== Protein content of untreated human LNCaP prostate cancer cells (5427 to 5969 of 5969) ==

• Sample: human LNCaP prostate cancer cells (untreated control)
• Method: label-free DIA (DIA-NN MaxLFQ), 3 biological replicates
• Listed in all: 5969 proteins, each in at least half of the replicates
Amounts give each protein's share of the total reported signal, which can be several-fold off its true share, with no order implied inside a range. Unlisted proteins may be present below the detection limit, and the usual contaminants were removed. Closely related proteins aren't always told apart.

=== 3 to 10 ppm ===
Mth938 domain-containing protein (AAMDC); Tyrosine-protein kinase ABL2 (ABL2); Actin-binding LIM protein 1 (ABLIM1); Acyl-CoA-binding domain-containing protein 6 (ACBD6); Activity-dependent neuroprotector homeobox protein 2 (ADNP2); Alpha-2A adrenergic receptor (ADRA2A); Transcription factor Gibbin (AHDC1); Anaphase-promoting complex subunit 10 (ANAPC10); Ankyrin repeat and MYND domain-containing protein 2 (ANKMY2); Anthrax toxin receptor 2 (ANTXR2); Adenomatous polyposis coli protein (APC); Apolipoprotein L2 (APOL2); Rho GTPase-activating protein 10 (ARHGAP10); Rho GTPase-activating protein 21 (ARHGAP21); Rho guanine nucleotide exchange factor 26 (ARHGEF26); AT-rich interactive domain-containing protein 1B (ARID1B); Aryl hydrocarbon receptor nuclear translocator (ARNT); Serine-protein kinase ATM (ATM); ATP synthase peripheral stalk subunit F6, mitochondrial (ATP5PF); Beta-2-microglobulin (B2M); Bcl2-associated agonist of cell death (BAD); Ubiquitin carboxyl-terminal hydrolase BAP1 (BAP1); Transcription factor TFIIIB component B'' homolog (BDP1); BEN domain-containing protein 3 (BEND3); BET1 homolog (BET1); Biogenesis of lysosome-related organelles complex 1 subunit 3 (BLOC1S3); Bridge-like lipid transfer protein family member 2 (BLTP2); Bridge-like lipid transfer protein family member 3B (BLTP3B); Bone morphogenetic protein receptor type-2 (BMPR2); BCL2/adenovirus E1B 19 kDa protein-interacting protein 3 (BNIP3).
BSD domain-containing protein 1 (BSDC1); BTB/POZ domain-containing protein 2 (BTBD2); Butyrophilin subfamily 2 member A1 (BTN2A1); Uncharacterized protein C1orf50 (C1orf50); Mitochondrial protein C2orf69 (C2orf69); Uncharacterized protein C6orf132 (C6orf132); UPF0488 protein C8orf33 (C8orf33); Caspase activity and apoptosis inhibitor 1 (CAAP1); Caspase recruitment domain-containing protein 19 (CARD19); Girdin (CCDC88A); Cyclin-T2 (CCNT2); Sororin (CDCA5); Cyclin-dependent kinase 13 (CDK13); Cyclin-dependent kinase 2-associated protein 1 (CDK2AP1); Mitochondrial tRNA methylthiotransferase CDK5RAP1 (CDK5RAP1); CDKN2AIP N-terminal-like protein (CDKN2AIPNL); Chromodomain Y-like protein (CDYL); Cell surface hyaluronidase CEMIP2 (CEMIP2); Centromere protein H (CENPH); Centrosome-associated protein CEP250 (CEP250); Centrosomal protein of 41 kDa (CEP41); Centrosomal protein 43 (CEP43); Centrosomal protein of 85 kDa (CEP85); Cilia- and flagella-associated protein 97 (CFAP97); Cingulin-like protein 1 (CGNL1); Cell growth regulator with EF hand domain protein 1 (CGREF1); MICOS complex subunit MIC25 (CHCHD6); Chromodomain-helicase-DNA-binding protein 6 (CHD6); Rab proteins geranylgeranyltransferase component A 2 (CHML); Chromosome transmission fidelity protein 8 homolog (CHTF8).
Calcium and integrin-binding protein 1 (CIB1); Cip1-interacting zinc finger protein (CIZ1); H(+)/Cl(-) exchange transporter 7 (CLCN7); Tetranectin (CLEC3B); Clusterin (CLU); CKLF-like MARVEL transmembrane domain-containing protein 4 (CMTM4); Metal transporter CNNM2 (CNNM2); CCR4-NOT transcription complex subunit 8 (CNOT8); Collectin-12 (COLEC12); NADPH-dependent 3-demethoxyubiquinone 3-hydroxylase, mitochondrial (COQ7); Coronin-1A (CORO1A); Heme A synthase COX15 (COX15); Death domain-containing protein CRADD (CRADD); Casein kinase I isoform epsilon (CSNK1E); Alpha-catulin (CTNNAL1); Cullin-7 (CUL7); DDB1- and CUL4-associated factor 16 (DCAF16); DCN1-like protein 4 (DCUN1D4); Phospholipase DDHD1 (DDHD1); DEP domain-containing protein 1A (DEPDC1); 2-oxoadipate dehydrogenase complex component E1 (DHTKD1); Divergent protein kinase domain 2A (DIPK2A); Disks large homolog 5 (DLG5); Protein kintoun (DNAAF2); DnaJ homolog subfamily C member 16 (DNAJC16); Dedicator of cytokinesis protein 4 (DOCK4); Protein dpy-30 homolog (DPY30); Denticleless protein homolog (DTL); Cytoplasmic dynein 2 heavy chain 1 (DYNC2H1); Ethylmalonyl-CoA decarboxylase (ECHDC1).
Erythroid differentiation-related factor 1 (EDRF1); Eukaryotic elongation factor 2 kinase (EEF2K); Protein EFR3 homolog A (EFR3A); EH domain-binding protein 1-like protein 1 (EHBP1L1); Probable RNA-binding protein EIF1AD (EIF1AD); Eukaryotic translation initiation factor 2-alpha kinase 3 (EIF2AK3); Engulfment and cell motility protein 1 (ELMO1/ELMO2); Elongator complex protein 4 (ELP4); Histone acetyltransferase p300 (EP300); Ephrin type-A receptor 2 (EPHA2); Ephrin type-B receptor 4 (EPHB4); Fanconi anemia core complex-associated protein 100 (FAAP100); Protein FAM133B (FAM133B); Protein FAM136A (FAM136A); Protein FAM3A (FAM3A); Protein FAM83G (FAM83G); FERM, ARHGEF and pleckstrin domain-containing protein 1 (FARP1); F-box/LRR-repeat protein 15 (FBXL15); F-box/WD repeat-containing protein 9 (FBXW9); F-BAR domain only protein 2 (FCHO2); Four and a half LIM domains protein 1 (FHL1); Fructosamine-3-kinase (FN3K); Formin-binding protein 1 (FNBP1); Guanylate-binding protein 1 (GBP1/GBP2); Flap endonuclease GEN homolog 1 (GEN1); Glucocorticoid modulatory element-binding protein 1 (GMEB1); GEM-interacting protein (GMIP); Guanine nucleotide-binding protein subunit alpha-11 (GNA11); Glycine N-methyltransferase (GNMT); G patch domain-containing protein 1 (GPATCH1).
Integral membrane protein GPR180 (GPR180); General transcription factor IIH subunit 1 (GTF2H1); General transcription factor IIH subunit 3 (GTF2H3); HAUS augmin-like complex subunit 2 (HAUS2); Holliday junction recognition protein (HJURP); Putative HLA class I histocompatibility antigen, alpha chain H (HLA-H/HLA-A/HLA-C); Homer protein homolog 3 (HOMER3); Huntingtin-interacting protein K (HYPK); Intraflagellar transport protein 140 homolog (IFT140); Intraflagellar transport protein 172 homolog (IFT172); Insulin-like growth factor 2 (IGF2); Interleukin-1 receptor accessory protein (IL1RAP); Inositol polyphosphate 4-phosphatase type II (INPP4B); Inositol polyphosphate 5-phosphatase K (INPP5K); Inositol hexakisphosphate kinase 1 (IP6K1); Iron-sulfur cluster assembly enzyme ISCU (ISCU); Inositol-trisphosphate 3-kinase C (ITPKC); Influenza virus NS1A-binding protein (IVNS1ABP); Transcription factor JunD (JUND); KAT8 regulatory NSL complex subunit 1 (KANSL1); Kinesin-like protein KIF3B (KIF3B); Krueppel-like factor 16 (KLF16); Keratinocyte-associated protein 3 (KRTCAP3); Leukocyte receptor cluster member 8 (LENG8); Acyl-CoA:lysophosphatidylglycerol acyltransferase 1 (LPGAT1); Ligand-dependent nuclear receptor-interacting factor 1 (LRIF1); Leucine-zipper-like transcriptional regulator 1 (LZTR1); Alpha-mannosidase 2x (MAN2A2); Mitogen-activated protein kinase kinase kinase 7 (MAP3K7); Mitogen-activated protein kinase kinase kinase kinase 5 (MAP4K5).
Microtubule-associated protein 9 (MAP9); MAP/microtubule affinity-regulating kinase 3 (MARK3); MARVEL domain-containing protein 2 (MARVELD2); Serine/threonine-protein kinase greatwall (MASTL); Methyl-CpG-binding domain protein 1 (MBD1); Methyl-CpG-binding protein 2 (MECP2); Mediator of RNA polymerase II transcription subunit 6 (MED6); Myocyte-specific enhancer factor 2D (MEF2D); Maternal embryonic leucine zipper kinase (MELK); rRNA N(6)-adenosine-methyltransferase METTL5 (METTL5); [F-actin]-monooxygenase MICAL2 (MICAL2); Mitoguardin 1 (MIGA1); Target of rapamycin complex subunit LST8 (MLST8); Cobalamin trafficking protein CblD (MMADHC); Motor neuron and pancreas homeobox protein 1 (MNX1); MOB kinase activator 3A (MOB3A); Vacuolar fusion protein MON1 homolog B (MON1B); M-phase phosphoprotein 6 (MPHOSPH6); M-phase phosphoprotein 8 (MPHOSPH8); MAGUK p55 subfamily member 2 (MPP2); Mitochondrial inner membrane protein Mpv17 (MPV17); Small ribosomal subunit protein bS18m (MRPS18C); Male-specific lethal 1 homolog (MSL1); Methionine-R-sulfoxide reductase B2, mitochondrial (MSRB2); Metallothionein-1G (MT1G); Microtubule cross-linking factor 1 (MTCL1); Mitochondrial ribosome-associated GTPase 2 (MTG2); Phosphatidylinositol-3,5-bisphosphate 3-phosphatase MTMR3 (MTMR3); Mitochondrial ubiquitin ligase activator of NFKB 1 (MUL1); N-acylneuraminate-9-phosphatase (NANP).
Nuclear prelamin A recognition factor (NARF); Arylamine N-acetyltransferase 1 (NAT1); Next to BRCA1 gene 1 protein (NBR1); Nuclear receptor coactivator 4 (NCOA4); Nectin-4 (NECTIN4); Neurofilament medium polypeptide (NEFM); Nuclear envelope integral membrane protein 1 (NEMP1); Nuclear factor of activated T-cells 5 (NFAT5); NF-kappa-B inhibitor beta (NFKBIB); Nuclear factor related to kappa-B-binding protein (NFRKB); NK-tumor recognition protein (NKTR); Nocturnin (NOCT); Nuclear receptor subfamily 2 group C member 2 (NR2C2); COUP transcription factor 2 (NR2F2); Non-structural maintenance of chromosomes element 1 homolog (NSMCE1); Non-structural maintenance of chromosomes element 4 homolog A (NSMCE4A); Netrin-G1 (NTNG1); Nucleotide triphosphate diphosphatase NUDT15 (NUDT15); ADP-ribose glycohydrolase OARD1 (OARD1); 2-oxoglutarate and iron-dependent oxygenase domain-containing protein 2 (OGFOD2); Protein Mis18-beta (OIP5); Calcium release-activated calcium channel protein 1 (ORAI1); Origin recognition complex subunit 1 (ORC1); Oxysterol-binding protein 2 (OSBP2); Oxidoreductase NAD-binding domain-containing protein 1 (OXNAD1); Phosphofurin acidic cluster sorting protein 2 (PACS2); Protein mono-ADP-ribosyltransferase PARP14 (PARP14); POZ-, AT hook-, and zinc finger-containing protein 1 (PATZ1); Phosphatase and actin regulator 4 (PHACTR4); Phosphatidylinositol 4-kinase beta (PI4KB).
Phosphoinositide 3-kinase adapter protein 1 (PIK3AP1); E3 ubiquitin-protein ligase Praja-2 (PJA2); Plexin-A1 (PLXNA1); Protein O-glucosyltransferase 2 (POGLUT2); DNA polymerase iota (POLI); Periphilin-1 (PPHLN1); Protein phosphatase 1 regulatory subunit 12C (PPP1R12C); Apoptosis-stimulating of p53 protein 1 (PPP1R13B); Protein phosphatase inhibitor 2 (PPP1R2); PRELI domain containing protein 3B (PRELID3B); Serine/threonine-protein kinase D2 (PRKD2); Proline and serine-rich protein 2 (PROSER2); Tyrosine-protein phosphatase non-receptor type 13 (PTPN13); Receptor-type tyrosine-protein phosphatase mu (PTPRM); Pseudouridylate synthase PUS7L (PUS7L); Paxillin (PXN); R3H domain-containing protein 2 (R3HDM2); Rab11 family-interacting protein 4 (RAB11FIP4); Ras-related protein Rab-4B (RAB4B); RAD51-associated protein 1 (RAD51AP1); DNA repair and recombination protein RAD54B (RAD54B); RalA-binding protein 1 (RALBP1); Ras GTPase-activating protein nGAP (RASAL2); Ras and EF-hand domain-containing protein (RASEF); Ribonucleoprotein PTB-binding 2 (RAVER2); RB1-inducible coiled-coil protein 1 (RB1CC1); Ribokinase (RBKS); RNA-binding motif protein, X-linked 2 (RBMX2); Roquin-2 (RC3H2); Proto-oncogene c-Rel (REL).
Ral guanine nucleotide dissociation stimulator-like 2 (RGL2); Regulator of G-protein signaling 3 (RGS3); RecQ-mediated genome instability protein 1 (RMI1); Ribonuclease H1 (RNASEH1); E3 ubiquitin-protein ligase RNF10 (RNF10); E3 ubiquitin-protein ligase NRDP1 (RNF41); Lysine-specific demethylase 9 (RSBN1); RUN and FYVE domain-containing protein 2 (RUFY2); Protein SCAI (SCAI); Sentrin-specific protease 1 (SENP1); Splicing factor 3B subunit 5 (SF3B5); SAGA-associated factor 29 (SGF29); Sharpin (SHARPIN); Signal-induced proliferation-associated 1-like protein 3 (SIPA1L3); Monocarboxylate transporter 2 (SLC16A7); Mitochondrial 2-oxodicarboxylate carrier (SLC25A21); Solute carrier family 25 member 44 (SLC25A44); Solute carrier family 35 member F6 (SLC35F6); Zinc transporter ZIP11 (SLC39A11); Solute carrier family 41 member 3 (SLC41A3); Solute carrier organic anion transporter family member 4A1 (SLCO4A1); Nonsense-mediated mRNA decay factor SMG7 (SMG7); Small integral membrane protein 11 (SMIM11); Small integral membrane protein 12 (SMIM12); snRNA-activating protein complex subunit 4 (SNAPC4); Sorting nexin-14 (SNX14); Sorting nexin-8 (SNX8); Ankyrin repeat domain-containing protein SOWAHC (SOWAHC); Nuclear autoantigen Sp-100 (SP100); Transcription factor Sp2 (SP2).
Transcription factor Sp3 (SP3); SPATS2-like protein (SPATS2L); Spindle and centriole-associated protein 1 (SPICE1); Spindlin-1 (SPIN1); Protein spire homolog 1 (SPIRE1); Serine/arginine-rich splicing factor 8 (SRSF8); Serine/threonine-protein kinase 32C (STK32C); Striatin-interacting protein 2 (STRIP2); Syntaxin-binding protein 4 (STXBP4); Synaptojanin-1 (SYNJ1); Synaptotagmin-4 (SYT4); TGF-beta-activated kinase 1 and MAP3K7-binding protein 3 (TAB3); Transcription initiation factor TFIID subunit 4 (TAF4); Antigen peptide transporter 2 (TAP2); RISC-loading complex subunit TARBP2 (TARBP2); Telomerase protein component 1 (TEP1); TIMELESS-interacting protein (TIPIN); Tight junction-associated protein 1 (TJAP1); Serine/threonine-protein kinase tousled-like 1 (TLK1); Talin-2 (TLN2); Tumor necrosis factor receptor superfamily member 10A (TNFRSF10A); Torsin-3A (TOR3A); Taperin (TPRN); Trafficking protein particle complex subunit 10 (TRAPPC10); E3 ubiquitin-protein ligase TRIM11 (TRIM11); Transient receptor potential cation channel subfamily M member 6 (TRPM6); Tetraspanin-14 (TSPAN14); Tetraspanin-15 (TSPAN15); Tetratricopeptide repeat protein 17 (TTC17); TELO2-interacting protein 2 (TTI2).
Dual specificity protein kinase TTK (TTK); Alpha-tocopherol transfer protein-like (TTPAL); Thioredoxin-like protein 4B (TXNL4B); Non-receptor tyrosine-protein kinase TYK2 (TYK2); Ubiquitin-conjugating enzyme E2 E2 (UBE2E2); Ubiquitin-conjugating enzyme E2 E3 (UBE2E3); BRCA1-A complex subunit RAP80 (UIMC1); Protein unc-13 homolog B (UNC13B); RING finger protein unkempt homolog (UNK); Ubiquitin carboxyl-terminal hydrolase 20 (USP20); Intermembrane lipid transfer protein VPS13D (VPS13D); Vacuolar protein sorting-associated protein 37B (VPS37B); Serine/threonine-protein kinase VRK3 (VRK3); Vesicle transport through interaction with t-SNAREs homolog 1A (VTI1A); WD repeat-containing protein 20 (WDR20); WD repeat-containing protein 47 (WDR47); WD repeat domain-containing protein 83 (WDR83); DNA repair protein XRCC3 (XRCC3); Xyloside xylosyltransferase 1 (XXYLT1); YEATS domain-containing protein 4 (YEATS4); Protein yippee-like 5 (YPEL5); Zinc finger and BTB domain-containing protein 11 (ZBTB11); Transcriptional regulator Kaiso (ZBTB33); Palmitoyltransferase ZDHHC6 (ZDHHC6); Abscission/NoCut checkpoint regulator (ZFYVE19); Zinc fingers and homeoboxes protein 1 (ZHX1); Zinc fingers and homeoboxes protein 3 (ZHX3); Zinc finger protein 143 (ZNF143); Neurotrophin receptor-interacting factor homolog (ZNF274); Zinc finger protein 316 (ZNF316).
Zinc finger protein 428 (ZNF428); E3 SUMO-protein ligase ZNF451 (ZNF451); Zinc finger protein 460 (ZNF460); Zinc finger protein 462 (ZNF462); Zinc finger protein 609 (ZNF609); Zinc finger protein 668 (ZNF668); Zinc finger protein 687 (ZNF687); Zinc finger protein 787 (ZNF787); Zinc finger protein 800 (ZNF800).

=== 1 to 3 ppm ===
Protein Abitram (ABITRAM); Tyrosine-protein kinase ABL1 (ABL1); Atypical chemokine receptor 3 (ACKR3); LIM domain-containing protein ajuba (AJUBA); AP-3 complex subunit mu-2 (AP3M2); AP-4 complex subunit epsilon-1 (AP4E1); AP-5 complex subunit zeta-1 (AP5Z1); Arf-GAP with SH3 domain, ANK repeat and PH domain-containing protein 1 (ASAP1); Autophagy-related protein 101 (ATG101); Bromodomain-containing protein 9 (BRD9); UPF0711 protein C18orf21 (C18orf21); Calcium-binding and coiled-coil domain-containing protein 1 (CALCOCO1).
Calcium/calmodulin-dependent protein kinase kinase 1 (CAMKK1); Capping protein, Arp2/3 and myosin-I linker protein 2 (CARMIL2); Thyroid transcription factor 1-associated protein 26 (CCDC59); Coiled-coil domain-containing protein 97 (CCDC97); Cyclin-A2 (CCNA2); G1/S-specific cyclin-D3 (CCND3); Cell cycle progression protein 1 (CCPG1); Cyclin-dependent kinase 17 (CDK17); Cyclin-dependent kinase inhibitor 1B (CDKN1B); Centromere protein U (CENPU); Cilia- and flagella-associated protein 410 (CFAP410); Chromodomain-helicase-DNA-binding protein 7 (CHD7).
Protein Churchill (CHURC1); Cytoskeleton-associated protein 2-like (CKAP2L); Claudin-3 (CLDN3); Claudin-4 (CLDN4); Cap-specific mRNA (nucleoside-2'-O-)-methyltransferase 2 (CMTR2); Consortin (CNST); CREB-binding protein (CREBBP); Very large A-kinase anchor protein (CRYBG3); Cytochrome P450 2U1 (CYP2U1); Epithelial discoidin domain-containing receptor 1 (DDR1); DENN domain-containing protein 1A (DENND1A); Probable ATP-dependent RNA helicase DHX34 (DHX34).
Protein C-mannosyl-transferase DPY19L3 (DPY19L3); Transcription factor E4F1 (E4F1); ETS-related transcription factor Elf-1 (ELF1); Glutamate-rich protein 1 (ERICH1); Separin (ESPL1); Ethanolamine kinase 2 (ETNK2); ETS translocation variant 3 (ETV3); Protein FAM98C (FAM98C); Fanconi anemia group A protein (FANCA); Fanconi anemia group G protein (FANCG); F-box only protein 11 (FBXO11); F-box only protein 44 (FBXO44).
Polyphosphoinositide phosphatase (FIG4); Frizzled-6 (FZD6); GA-binding protein subunit beta-1 (GABPB1); Polypeptide N-acetylgalactosaminyltransferase 10 (GALNT10); Glycosyltransferase 8 domain-containing protein 1 (GLT8D1); Histone deacetylase 7 (HDAC7); High mobility group nucleosome-binding domain-containing protein 5 (HMGN5); Heat shock 70 kDa protein 12A (HSPA12A); Interferon-induced protein with tetratricopeptide repeats 5 (IFIT5); Interferon-related developmental regulator 1 (IFRD1); Intraflagellar transport protein 81 homolog (IFT81); Integrator complex subunit 12 (INTS12).
Inositol-trisphosphate 3-kinase B (ITPKB); Protein jagged-2 (JAG2); Histone acetyltransferase KAT6B (KAT6B); Lysine-specific demethylase 5B (KDM5B); Kinesin-like protein KIF13A (KIF13A); Krev interaction trapped protein 1 (KRIT1); Kynurenine--oxoglutarate transaminase 1 (KYAT1); Lipoyl synthase, mitochondrial (LIAS); Protein lin-54 homolog (LIN54); Low-density lipoprotein receptor-related protein 10 (LRP10); Target of rapamycin complex 2 subunit MAPKAP1 (MAPKAP1); Serine/threonine-protein kinase MARK1 (MARK1).
Myc-associated zinc finger protein (MAZ); Protein MCM10 homolog (MCM10); Mitochondrial calcium uniporter regulator 1 (MCUR1); Mediator of RNA polymerase II transcription subunit 8 (MED8); 12S rRNA N(4)-cytidine methyltransferase METTL15 (METTL15); MAX gene-associated protein (MGA); Monoglyceride lipase (MGLL); E3 ubiquitin-protein ligase MIB1 (MIB1); Protein MMS22-like (MMS22L); Translation initiation factor IF-3, mitochondrial (MTIF3); Neurobeachin-like protein 1 (NBEAL1); Nuclear distribution protein nudE homolog 1 (NDE1).
NF-kappa-B inhibitor epsilon (NFKBIE); NHS-like protein 1 (NHSL1); NF-kappa-B-activating protein (NKAP); Homeobox protein Nkx-3.1 (NKX3-1); Neurogenic locus notch homolog protein 2 (NOTCH2); E3 SUMO-protein ligase NSE2 (NSMCE2); P2X purinoceptor 4 (P2RX4); ATPase PAAT (PAAT); Protein mono-ADP-ribosyltransferase PARP10 (PARP10); Pecanex-like protein 3 (PCNX3); cGMP-inhibited 3',5'-cyclic phosphodiesterase 3B (PDE3B); [Pyruvate dehydrogenase [acetyl-transferring]]-phosphatase 1, mitochondrial (PDP1).
PHD finger protein 12 (PHF12); PH-interacting protein (PHIP); Pleckstrin homology-like domain family A member 3 (PHLDA3); Pleckstrin homology-like domain family B member 1 (PHLDB1); Phospholipase A and acyltransferase 3 (PLAAT3); Phospholipid scramblase 3 (PLSCR3); DNA polymerase kappa (POLK); Nuclear envelope pore membrane protein POM 121 (POM121); Inactive tyrosine-protein kinase PRAG1 (PRAG1); Proline-rich protein 36 (PRR36); Rab-3A-interacting protein (RAB3IP); Retinoic acid-induced protein 1 (RAI1).
Ral GTPase-activating protein subunit alpha-2 (RALGAPA2); Ras association domain-containing protein 7 (RASSF7); RNA-binding protein 6 (RBM6); RNA-binding motif, single-stranded-interacting protein 2 (RBMS2); RNA-binding protein with multiple splicing (RBPMS); Roquin-1 (RC3H1); RILP-like protein 1 (RILPL1); Zinc finger protein Rlf (RLF); E3 ubiquitin ligase RNF121 (RNF121); E3 ubiquitin-protein ligase RNF167 (RNF167); E3 ubiquitin-protein ligase RNF170 (RNF170); Pseudouridylate synthase RPUSD4, mitochondrial (RPUSD4).
Ribosomal RNA processing protein 36 homolog (RRP36); RING finger and SPRY domain-containing protein 1 (RSPRY1); Protein transport protein Sec61 subunit alpha isoform 2 (SEC61A2); Selenocysteine insertion sequence-binding protein 2 (SECISBP2); Selenoprotein N (SELENON); Selenoprotein S (SELENOS); Histone-lysine N-methyltransferase SETD2 (SETD2); Seizure 6-like protein 2 (SEZ6L2); SH3KBP1-binding protein 1 (SHKBP1); Signal-induced proliferation-associated 1-like protein 1 (SIPA1L1); NAD-dependent protein deacylase sirtuin-6 (SIRT6); Sodium-dependent phosphate transporter 1 (SLC20A1).
Zinc transporter ZIP9 (SLC39A9); Sorting nexin-30 (SNX30); Protein phosphatase Slingshot homolog 1 (SSH1); Alpha-N-acetylgalactosaminide alpha-2,6-sialyltransferase 1 (ST6GALNAC1); Stanniocalcin-2 (STC2); Serine/threonine-protein kinase 33 (STK33); STAGA complex 65 subunit gamma (SUPT7L); Supervillin (SVIL); Nesprin-3 (SYNE3); KICSTOR complex protein SZT2 (SZT2); TGF-beta-activated kinase 1 and MAP3K7-binding protein 2 (TAB2); TAF5-like RNA polymerase II p300/CBP-associated factor-associated factor 65 kDa subunit 5L (TAF5L).
Tapasin-related protein (TAPBPL); Protein TASOR 2 (TASOR2); TBC1 domain family member 2B (TBC1D2B); Transmembrane and coiled-coil domain-containing protein 6 (TMCO6); Mechanosensitive cation channel TMEM63A (TMEM63A); Proton-transporting V-type ATPase complex assembly regulator TMEM9 (TMEM9); Tumor necrosis factor alpha-induced protein 8 (TNFAIP8); Trinucleotide repeat-containing gene 6A protein (TNRC6A); Tumor protein p53-inducible protein 11 (TP53I11); Two pore channel protein 1 (TPCN1); TNF receptor-associated factor 3 (TRAF3); Trafficking kinesin-binding protein 2 (TRAK2).
Hamartin (TSC1); TSC22 domain family protein 2 (TSC22D2); Tetratricopeptide repeat protein 39A (TTC39A); Ubiquitin-like protein 7 (UBL7); Ubiquitin carboxyl-terminal hydrolase 32 (USP32); Vascular endothelial zinc finger 1 (VEZF1); Vacuolar ATPase assembly protein VMA22 (VMA22); YY1-associated factor 2 (YAF2); Zinc finger and BTB domain-containing protein 7A (ZBTB7A); Endoribonuclease ZC3H12A (ZC3H12A); rRNA N(6)-adenosine-methyltransferase ZCCHC4 (ZCCHC4); AN1-type zinc finger protein 5 (ZFAND5).
Zinc finger homeobox protein 3 (ZFHX3); Protrudin (ZFYVE27); Zinc finger FYVE domain-containing protein 9 (ZFYVE9); Zinc finger protein 106 (ZNF106); Zinc finger protein OZF (ZNF146); Zinc finger protein 281 (ZNF281); Zinc finger protein 318 (ZNF318); Zinc finger protein 330 (ZNF330).

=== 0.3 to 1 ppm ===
Angiomotin-like protein 2 (AMOTL2); Ankyrin repeat domain-containing protein 11 (ANKRD11); Serine/threonine-protein phosphatase 6 regulatory ankyrin repeat subunit B (ANKRD44); Rho GTPase-activating protein 12 (ARHGAP12); Rho guanine nucleotide exchange factor 35 (ARHGEF35/ARHGEF5); Fanconi anemia group J protein (BRIP1); CDK2-associated and cullin domain-containing protein 1 (CACUL1); DDB1- and CUL4-associated factor 10 (DCAF10); G patch domain-containing protein 2 (GPATCH2); Protein HEXIM2 (HEXIM2); Tumor necrosis factor receptor superfamily member 3 (LTBR); Nuclear receptor coactivator 3 (NCOA3); Histone-lysine N-methyltransferase, H3 lysine-36 specific (NSD1); Ribosomal biogenesis factor (RBIS); Regulatory factor X-associated protein (RFXAP); E3 ubiquitin-protein ligase RNF168 (RNF168); Remodeling and spacing factor 1 (RSF1); Sterol regulatory element-binding protein 2 (SREBF2); Small ubiquitin-related modifier 3 (SUMO3); Transcription initiation factor TFIID subunit 1 (TAF1); Transcription elongation factor A protein-like 3 (TCEAL3); Tribbles homolog 3 (TRIB3); Zinc finger protein 382 (ZNF382); Zinc finger protein 569 (ZNF569); Zinc finger protein 644 (ZNF644).

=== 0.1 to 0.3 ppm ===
Uncharacterized protein FAM241A (FAM241A); Prothymosin alpha (PTMA); Long-chain fatty acid transport protein 3 (SLC27A3).